Rlbp1 – Retinaldehyde-binding protein 1, Mus musculus [Q9Z275]

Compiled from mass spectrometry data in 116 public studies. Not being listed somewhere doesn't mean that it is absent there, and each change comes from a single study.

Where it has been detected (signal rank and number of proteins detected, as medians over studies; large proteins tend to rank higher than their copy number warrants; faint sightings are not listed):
neural retina; #68 of 6200 (2 studies, 50 to 86)
retina; #70 of 3000 (16 studies, middle half 47 to 120)
embryonic cerebral cortex; #780 of 6200 (2 studies, 520 to 1000)
neural progenitor cells; #460 of 1100 (1 study)
cortical cultures (Mus musculus with Human alphaherpesvirus 1); #990 of 4100 (1 study)
cortical cultures; #1100 of 4200 (1 study)
neocortex; #1300 of 5100 (1 study)
rod photoreceptors; #590 of 1100 (1 study)
cortical neurons (Mus musculus with West Nile virus); #1400 of 4800 (1 study)
cornea; #760 of 1100 (1 study)
cortex; #1900 of 6700 (1 study)
cortical neurons; #1800 of 5200 (4 studies, 1100 to 3200)
midbrain; #2100 of 5100 (1 study)
astrocytes; #2400 of 6800 (2 studies, 640 to 4200)
inhibitory forebrain neurons; #1800 of 3800 (1 study)
cortical GFP-negative cells; #1900 of 3900 (2 studies)
olfactory bulb; #1900 of 3600 (3 studies, 1800 to 3400)
hippocampus; #2400 of 5500 (21 studies, middle half 2000 to 3100)
spinal cord stem cell cultures; #2300 of 4900 (1 study)
primary neurons; #3200 of 9200 (1 study)
cerebellum; #2700 of 6000 (5 studies, 1500 to 2900)
corpus callosum; #2600 of 5100 (2 studies, 2200 to 2900)
nucleus accumbens; #2700 of 5400 (1 study)
brain; #2900 of 5800 (26 studies, middle half 2400 to 3300)
thalamus; #3700 of 8800 (1 study)
cortico-hippocampal neurons; #2500 of 3800 (1 study)
forebrain; #3500 of 7600 (1 study)
cerebral cortex; #3400 of 6800 (7 studies, 1600 to 4900)
prefrontal cortex; #3200 of 5600 (4 studies, 2800 to 3500)
forebrain excitatory neurons; #2900 of 4700 (1 study)
spinal cord; #3100 of 5100 (2 studies, 2300 to 3900)
striatum; #3300 of 5700 (3 studies, 1500 to 4500)
dorsal root ganglion; #4100 of 8800 (2 studies)
hippocampal neurons; #4000 of 7300 (2 studies, 3000 to 4900)
hypothalamus; #4700 of 7100 (2 studies, 4400 to 4900)

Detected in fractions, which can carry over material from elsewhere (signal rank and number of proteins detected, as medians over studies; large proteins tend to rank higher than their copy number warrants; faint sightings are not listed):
retina outer nuclear layer, outer nuclear layer; #46 of 3200 (1 study)
retina photoreceptor segments, photoreceptor segments; #62 of 3000 (1 study)
retina, membranes; #130 of 2600 (2 studies, 29 to 230)
hippocampus, cytosol; #1800 of 7800 (1 study)
cerebral cortex, cytosol; #1900 of 8200 (1 study)

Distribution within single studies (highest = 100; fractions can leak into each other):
brain 100, kidney 25, liver 25
brain 100
fractions of neural stem cells: cytosol 100, whole 87, nucleus 16
olfactory bulb 100, hippocampus 71, frontal cortex 57, septum 48, down to tectum 34
retina 100, rod photoreceptors 17, cone photoreceptors 9

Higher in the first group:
neocortex lysate of CD-1 mice; E15.5 vs E14: 1.5-fold (n=3)

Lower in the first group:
brain of C57BL/6J mice; 4 weeks vs 1 week of age: 2.6-fold (n=9)
cerebral cortex of 10-day-old mice; Pex2 knockout vs control: 1.7-fold (n=5)
allograft tumors of mouse melanoma cells grown in C57BL/6 mice; Ndufs4 knockout vs non-targeting control: 2.5-fold (n=4)

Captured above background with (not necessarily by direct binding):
anti-inceptor immunoprecipitates from testis of adult wild-type mice vs anti-IgG isotype control immunoprecipitates from testis of adult wild-type mice; inceptor antibody IP vs isotype control IP: 3.3-fold (n=6)

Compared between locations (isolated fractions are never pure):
Mus musculus; GFP-positive interneurons vs GFP-negative cells, both from sham mice: 2.8-fold higher (n=6)
Mus musculus; GFP-positive interneurons vs GFP-negative cells, both sham: 1.6-fold higher (n=6)
Mus musculus; dorsal spinal cord vs dorsal root ganglia: 1.7-fold lower (n=6)
Mus musculus; kidney vs brain: 4.1-fold lower (n=2)
Mus musculus; liver vs brain: 4.1-fold lower (n=2)
mouse neural stem cells; nucleus vs whole cell input: 5-fold lower (n=4)
mouse neural stem cells; nucleus vs cytosol: 6.2-fold lower (n=4)